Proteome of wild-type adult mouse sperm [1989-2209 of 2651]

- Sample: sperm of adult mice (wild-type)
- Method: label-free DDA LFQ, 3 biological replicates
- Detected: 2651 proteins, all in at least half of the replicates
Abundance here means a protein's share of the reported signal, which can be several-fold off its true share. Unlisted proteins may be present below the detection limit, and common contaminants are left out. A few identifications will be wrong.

- Extended synaptotagmin-1 (Esyt1) | 24 ppm
- Beta-mannosidase (Manba) | 24 ppm
- Elongation factor Ts, mitochondrial (Tsfm) | 24 ppm
- Twinfilin-1 (Twf1) | 24 ppm
- BTB/POZ domain-containing protein KCTD12 (Kctd12) | 24 ppm
- Sphingosine-1-phosphate lyase 1 (Sgpl1) | 24 ppm, seen in 2 of 3
- Importin-4 (Ipo4) | 24 ppm
- Uncharacterized protein C10orf62 homolog (Q80Y39) | 24 ppm
- Disintegrin and metalloproteinase domain-containing protein 25 (Adam25) | 24 ppm
- NAD(P)H dehydrogenase [quinone] 1 (Nqo1) | 24 ppm, seen in 2 of 3
- Alpha-galactosidase A (Gla) | 24 ppm
- Caveolae-associated protein 3 (Cavin3) | 24 ppm
- Oxysterol-binding protein 2 (Osbp2) | 24 ppm
- Nuclear migration protein nudC (Nudc) | 24 ppm
- Protein phosphatase 1 regulatory subunit 36 (Ppp1r36) | 24 ppm
- Mitochondrial ornithine transporter 1 (Slc25a2) | 24 ppm
- Glutamate carboxypeptidase 2 (Folh1) | 24 ppm
- Radial spoke head 1 homolog (Rsph1) | 24 ppm
- Low molecular weight phosphotyrosine protein phosphatase (Acp1) | 23 ppm
- Methylthioribose-1-phosphate isomerase (Mri1) | 23 ppm
- SEC14-like protein 2 (Sec14l2) | 23 ppm
- Asparagine--tRNA ligase, cytoplasmic (Nars1) | 23 ppm
- Ras-related protein Rab-5B (Rab5b) | 23 ppm
- SRA stem-loop-interacting RNA-binding protein, mitochondrial (Slirp) | 23 ppm
- Obg-like ATPase 1 (Ola1) | 23 ppm
- Cation channel sperm-associated auxiliary subunit delta (Catsperd) | 23 ppm
- Calpain-2 catalytic subunit (Capn2) | 23 ppm, seen in 2 of 3
- Major urinary protein 18 (Mup18/Mup2/Mup6/…) | 23 ppm
- Creatine kinase M-type (Ckm) | 23 ppm
- Mannose-1-phosphate guanylyltransferase catalytic subunit beta (Gmppb) | 23 ppm
- Hypoxanthine-guanine phosphoribosyltransferase (Hprt1) | 23 ppm
- Peroxisomal membrane protein 11B (Pex11b) | 23 ppm
- U5 small nuclear ribonucleoprotein 200 kDa helicase (Snrnp200) | 23 ppm
- ADP-ribosylation factor-like protein 3 (Arl3) | 23 ppm, seen in 2 of 3
- Prefoldin subunit 2 (Pfdn2) | 23 ppm
- Matrilysin (Mmp7) | 23 ppm
- Omega-amidase NIT2 (Nit2) | 23 ppm
- Isoleucine--tRNA ligase, cytoplasmic (Iars1) | 23 ppm
- Small ribosomal subunit protein eS24 (Rps24) | 23 ppm
- STE20-related kinase adapter protein alpha (Strada) | 23 ppm
- Histidine--tRNA ligase, cytoplasmic (Hars1) | 22 ppm
- Corrinoid adenosyltransferase MMAB (Mmab) | 22 ppm
- Thioredoxin-related transmembrane protein 2 (Tmx2) | 22 ppm
- AHNAK nucleoprotein 2 (Ahnak2) | 22 ppm
- Nuclease EXOG, mitochondrial (Exog) | 22 ppm
- RNA-splicing ligase RtcB homolog (Rtcb) | 22 ppm
- Doublecortin domain-containing protein 2C (Dcdc2c) | 22 ppm
- Lysosomal protective protein (Ctsa) | 22 ppm
- Epididymal protein 3B (Eddm3b) | 22 ppm
- NHP2-like protein 1 (Snu13) | 22 ppm
- Eukaryotic translation initiation factor 3 subunit F (Eif3f) | 22 ppm
- Peptide-N(4)-(N-acetyl-beta-glucosaminyl)asparagine amidase (Ngly1) | 22 ppm
- Proteasome adapter and scaffold protein ECM29 (Ecpas) | 22 ppm
- NAD(P)H oxidoreductase RTN4IP1, mitochondrial (Rtn4ip1) | 22 ppm
- Palmitoyltransferase ZDHHC11 (Zdhhc11) | 22 ppm
- TSC22 domain family protein 1 (Tsc22d1/Tsc22d2) | 22 ppm
- Methionine aminopeptidase 2 (Metap2) | 22 ppm
- Armadillo repeat-containing protein 10 (Armc10) | 22 ppm
- Adenylate kinase 4, mitochondrial (Ak4) | 22 ppm
- Myotrophin (Mtpn) | 22 ppm
- Di-N-acetylchitobiase (Ctbs) | 22 ppm
- Argininosuccinate lyase (Asl) | 22 ppm
- FAS-associated factor 1 (Faf1) | 22 ppm
- Synaptic vesicle 2-related protein (Svop) | 22 ppm
- Keratin, type II cytoskeletal 7 (Krt7) | 22 ppm
- Riboflavin kinase (Rfk) | 22 ppm
- Ras-related protein Rab-35 (Rab35) | 22 ppm
- Fibrous sheath CABYR-binding protein (Fscb) | 22 ppm
- Protein Niban 1 (Niban1) | 22 ppm
- Protein YIPF3 (Yipf3) | 22 ppm
- Golgi SNAP receptor complex member 2 (Gosr2) | 22 ppm
- Lupus La protein homolog (Ssb) | 22 ppm, seen in 2 of 3
- Exosome RNA helicase MTR4 (Mtrex) | 22 ppm
- Sorting nexin-5 (Snx5) | 21 ppm
- Probable ATP-dependent RNA helicase DDX23 (Ddx23) | 21 ppm
- Poly(rC)-binding protein 2 (Pcbp2) | 21 ppm
- Nucleolar protein 56 (Nop56) | 21 ppm
- RIKEN cDNA 2310061I04 gene (2310061I04Rik) | 21 ppm
- DNA repair nuclease/redox regulator APEX1 (Apex1) | 21 ppm
- Rho GDP-dissociation inhibitor 2 (Arhgdib) | 21 ppm
- Multifunctional protein CAD (Cad) | 21 ppm
- Guanine nucleotide-binding protein G(q) subunit alpha (Gnaq) | 21 ppm
- Calmegin (Clgn) | 21 ppm
- Oxidation resistance protein 1 (Oxr1) | 21 ppm
- Dipeptidyl peptidase 1 (Ctsc) | 21 ppm
- IQ motif and ankyrin repeat domain-containing protein 1 (Iqank1) | 21 ppm
- Endoplasmic reticulum metallopeptidase 1 (Ermp1) | 21 ppm
- COP9 signalosome complex subunit 7a (Cops7a) | 21 ppm
- Serine/threonine-protein phosphatase 6 regulatory subunit 3 (Ppp6r3) | 21 ppm
- Cysteine-rich secretory protein 4 (Crisp4) | 21 ppm
- Inositol hexakisphosphate kinase 1 (Ip6k1) | 21 ppm
- Signal peptidase complex catalytic subunit SEC11C (Sec11c) | 21 ppm
- GDH/6PGL endoplasmic bifunctional protein (H6pd) | 21 ppm
- Armadillo repeat-containing protein 12 (Armc12) | 21 ppm
- ER membrane protein complex subunit 2 (Emc2) | 21 ppm, seen in 2 of 3
- Endophilin-A3 (Sh3gl3) | 21 ppm
- Persulfide dioxygenase ETHE1, mitochondrial (Ethe1) | 21 ppm
- FAS-associated factor 2 (Faf2) | 21 ppm
- Ufm1-specific protease 2 (Ufsp2) | 21 ppm
- Mitochondrial adenyl nucleotide antiporter SLC25A24 (Slc25a24) | 21 ppm, seen in 2 of 3
- RAB11-binding protein RELCH (Relch) | 21 ppm
- COP9 signalosome complex subunit 5 (Cops5) | 21 ppm
- Spartin (Spart) | 20 ppm
- C-1-tetrahydrofolate synthase, cytoplasmic (Mthfd1) | 20 ppm
- Probable cysteine--tRNA ligase, mitochondrial (Cars2) | 20 ppm
- Ubiquitin-like protein 5 (Ubl5) | 20 ppm
- Sialidase-1 (Neu1) | 20 ppm
- U2 small nuclear ribonucleoprotein A' (Snrpa1) | 20 ppm
- Endoplasmic reticulum transmembrane helix translocase (Atp13a1) | 20 ppm
- RNA-binding protein FXR1 (Fxr1) | 20 ppm
- Myb-binding protein 1A (Mybbp1a) | 20 ppm
- Leucine zipper transcription factor-like protein 1 (Lztfl1) | 20 ppm
- LIM and SH3 domain protein 1 (Lasp1) | 20 ppm, seen in 2 of 3
- Bestrophin-1 (Best1) | 20 ppm
- Choline transporter-like protein 2 (Slc44a2) | 20 ppm
- POTE ankyrin domain family, member G like (Ankrd68) | 20 ppm
- Mitochondrial import inner membrane translocase subunit Tim8 B (Timm8b) | 20 ppm
- V-type proton ATPase subunit E 1 (Atp6v1e1) | 20 ppm
- Lamina-associated polypeptide 2, isoforms alpha/zeta (Tmpo) | 20 ppm
- Eukaryotic translation initiation factor 3 subunit E (Eif3e) | 20 ppm
- Large ribosomal subunit protein uL1m (Mrpl1) | 20 ppm
- Ubiquitin domain-containing protein UBFD1 (Ubfd1) | 20 ppm
- GPI-anchor transamidase component GPAA1 (Gpaa1) | 20 ppm
- Isochorismatase domain-containing protein 1 (Isoc1) | 20 ppm
- 1-acyl-sn-glycerol-3-phosphate acyltransferase alpha (Agpat1) | 20 ppm, seen in 2 of 3
- Integrator complex subunit 1 (Ints1) | 20 ppm, seen in 2 of 3
- Serine/threonine-protein phosphatase 6 regulatory subunit 1 (Ppp6r1) | 20 ppm, seen in 2 of 3
- Membrane-bound glycerophospholipid O-acyltransferase 1 (Mboat1) | 20 ppm, seen in 2 of 3
- DnaJ heat shock protein family (Hsp40) member C13 (Dnajc13) | 20 ppm
- Aspartyl/asparaginyl beta-hydroxylase (Asph) | 20 ppm
- Alpha-1,3/1,6-mannosyltransferase ALG2 (Alg2) | 20 ppm
- GDP-Man:Man(3)GlcNAc(2)-PP-Dol alpha-1,2-mannosyltransferase (Alg11) | 20 ppm, seen in 2 of 3
- Lysosome membrane protein 2 (Scarb2) | 20 ppm
- Splicing factor 3A subunit 3 (Sf3a3) | 20 ppm
- Ras-related GTP-binding protein C (Rragc/Rragd) | 20 ppm
- Dynamin-2 (Dnm2) | 20 ppm
- Citramalyl-CoA lyase, mitochondrial (Clybl) | 19 ppm
- Golgi SNAP receptor complex member 1 (Gosr1) | 19 ppm
- Splicing factor 3B subunit 1 (Sf3b1) | 19 ppm
- Beta-galactosidase (Glb1) | 19 ppm
- DnaJ homolog subfamily B member 1 (Dnajb1) | 19 ppm
- Kinectin (Ktn1) | 19 ppm
- Lipase maturation factor 2 (Lmf2) | 19 ppm, seen in 2 of 3
- Inosine triphosphate pyrophosphatase (Itpa) | 19 ppm
- Pyridoxal phosphate homeostasis protein (Plpbp) | 19 ppm
- BRISC complex subunit Abraxas 2 (Abraxas2) | 19 ppm, seen in 2 of 3
- Splicing factor U2AF 35 kDa subunit (U2af1/U2af1l4) | 19 ppm
- Glycerol-3-phosphate dehydrogenase 1-like protein (Gpd1l) | 19 ppm
- Serpin H1 (Serpinh1) | 19 ppm, seen in 2 of 3
- Oxidoreductase NAD-binding domain-containing protein 1 (Oxnad1) | 19 ppm
- V-type proton ATPase 116 kDa subunit a 1 (Atp6v0a1) | 19 ppm
- Protein sel-1 homolog 1 (Sel1l) | 19 ppm
- ERO1-like protein alpha (Ero1a) | 19 ppm
- Ataxin-3 (Atxn3) | 19 ppm
- Transmembrane protein 43 (Tmem43) | 19 ppm
- V-type proton ATPase subunit C 1 (Atp6v1c1) | 19 ppm
- Uncharacterized protein C12orf60 homolog (Q810N5) | 19 ppm
- Heat shock protein beta-1 (Hspb1) | 19 ppm
- Guanylate kinase (Guk1) | 19 ppm
- U6 snRNA-associated Sm-like protein LSm6 (Lsm6) | 19 ppm
- von Willebrand factor A domain-containing protein 8 (Vwa8) | 19 ppm
- Tubulin--tyrosine ligase-like protein 12 (Ttll12) | 19 ppm
- EH domain-containing protein 2 (Ehd2) | 18 ppm
- Alanine--tRNA ligase, cytoplasmic (Aars1) | 18 ppm
- Antithrombin-III (Serpinc1) | 18 ppm
- Uridine diphosphate glucose pyrophosphatase NUDT14 (Nudt14) | 18 ppm
- CYFIP-related Rac1 interactor B (Cyrib) | 18 ppm
- Src substrate cortactin (Cttn) | 18 ppm
- Calmodulin regulator protein PCP4 (Pcp4) | 18 ppm
- Eukaryotic translation initiation factor 4E (Eif4e) | 18 ppm
- Glutamate--cysteine ligase regulatory subunit (Gclm) | 18 ppm
- Phosphatidylserine synthase 1 (Ptdss1) | 18 ppm, seen in 2 of 3
- NADH dehydrogenase [ubiquinone] 1 alpha subcomplex assembly factor 4 (Ndufaf4) | 18 ppm
- Eukaryotic translation initiation factor 4H (Eif4h) | 18 ppm
- Ferredoxin-2, mitochondrial (Fdx2) | 18 ppm
- Neuroblastoma amplified sequence (Nbas) | 18 ppm
- Large ribosomal subunit protein uL4m (Mrpl4) | 18 ppm
- E3 UFM1-protein ligase 1 (Ufl1) | 18 ppm
- Eukaryotic translation initiation factor 3 subunit D (Eif3d) | 18 ppm
- Cold-inducible RNA-binding protein (Cirbp) | 18 ppm
- Immunity-related GTPase family M protein 3 (Igtp) | 18 ppm
- ATP-dependent zinc metalloprotease YME1L1 (Yme1l1) | 18 ppm
- Nucleotide exchange factor SIL1 (Sil1) | 18 ppm
- EF-hand calcium-binding domain-containing protein 14 (Efcab14) | 18 ppm
- Moesin (Msn) | 18 ppm, seen in 2 of 3
- Prostaglandin E synthase 2 (Ptges2) | 18 ppm
- Platelet-activating factor acetylhydrolase IB subunit alpha2 (Pafah1b2) | 18 ppm
- Probable inactive serine protease 37 (Prss37) | 18 ppm
- Delta(14)-sterol reductase LBR (Lbr) | 18 ppm
- Queuosine 5'-phosphate N-glycosylase/hydrolase (QNG1) | 18 ppm
- Xaa-Pro dipeptidase (Pepd) | 18 ppm
- Acetyl-coenzyme A transporter 1 (Slc33a1) | 18 ppm
- Large neutral amino acids transporter small subunit 1 (Slc7a5) | 18 ppm
- Calcium-binding and spermatid-specific protein 1 (Cabs1) | 18 ppm
- Centromere protein V (Cenpv) | 18 ppm
- ATP-dependent RNA helicase DDX1 (Ddx1) | 18 ppm
- Trafficking protein particle complex subunit 3 (Trappc3) | 18 ppm, seen in 2 of 3
- Mitochondrial intermembrane space import and assembly protein 40 (Chchd4) | 18 ppm, seen in 2 of 3
- Disabled homolog 2 (Dab2) | 18 ppm, seen in 2 of 3
- Calcium-independent mitochondrial carrier protein SCaMC-3L (Slc25a41) | 18 ppm
- S-adenosylmethionine synthase isoform type-2 (Mat2a) | 18 ppm
- RIKEN cDNA 4930544D05 gene (4930544D05Rik) | 18 ppm
- Guanine deaminase (Gda) | 18 ppm
- Tubulin alpha-4A chain (Tuba4a) | 17 ppm
- Inter alpha-trypsin inhibitor, heavy chain 4 (Itih4) | 17 ppm, seen in 2 of 3
- Ubiquitin-conjugating enzyme E2 Z (Ube2z) | 17 ppm
- ADP-sugar pyrophosphatase (Nudt5) | 17 ppm
- ATP-dependent RNA helicase DHX15 (Dhx15) | 17 ppm
- Golgi reassembly-stacking protein 2 (Gorasp2) | 17 ppm
- Cytosolic phospholipase A2 (Pla2g4a) | 17 ppm
- Carboxypeptidase M (Cpm) | 17 ppm
- AP-2 complex subunit alpha-2 (Ap2a2) | 17 ppm
- Small ribosomal subunit protein mS25 (Mrps25) | 17 ppm
- Enoyl-CoA hydratase domain-containing protein 2, mitochondrial (Echdc2) | 17 ppm
- Large ribosomal subunit protein uL3m (Mrpl3) | 17 ppm
- Major vault protein (Mvp) | 17 ppm
- Neutral cholesterol ester hydrolase 1 (Nceh1) | 17 ppm, seen in 2 of 3
- Coiled-coil domain-containing protein 136 (Ccdc136) | 17 ppm
- Fatty acid CoA ligase Acsl3 (Acsl3) | 17 ppm
- Fatty acid-binding protein, adipocyte (Fabp4) | 17 ppm
- Mannose-1-phosphate guanylyltransferase regulatory subunit alpha (Gmppa) | 17 ppm